FLJ20699, Tetratricopeptide repeat protein 38 in Bos taurus [Q0V7L6]

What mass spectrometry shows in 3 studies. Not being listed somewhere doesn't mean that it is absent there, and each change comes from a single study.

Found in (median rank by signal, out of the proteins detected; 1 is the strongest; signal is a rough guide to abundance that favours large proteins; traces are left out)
• kidney: #1000 of 5200 (1 study)
• submandibular gland: #970 of 3100 (1 study)
• rumen epithelium: #1000 of 3000 (1 study)